**LOC100274453, Chlorophyll a-b binding protein, chloroplastic in Zea mays**

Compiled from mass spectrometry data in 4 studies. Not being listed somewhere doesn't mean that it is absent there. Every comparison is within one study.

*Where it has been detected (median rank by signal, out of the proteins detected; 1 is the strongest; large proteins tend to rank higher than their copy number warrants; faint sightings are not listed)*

- leaf — no. 77 of 1500 (3 studies, 29 to 270)

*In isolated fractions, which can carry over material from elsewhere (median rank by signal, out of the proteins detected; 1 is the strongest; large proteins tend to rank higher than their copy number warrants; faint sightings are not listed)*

- leaf, depleted of abundant proteins — no. 130 of 2100 (1 study)

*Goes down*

- PEG osmotic stress vs control in tolerant line — leaves of popcorn maize seedlings of the osmotic-tolerant inbred line 1824-2 — 2.5x (n=3)
- PEG osmotic stress vs control in sensitive line — leaves of popcorn maize seedlings of the osmotic-sensitive inbred line 1877-3 — 4.4x (n=3)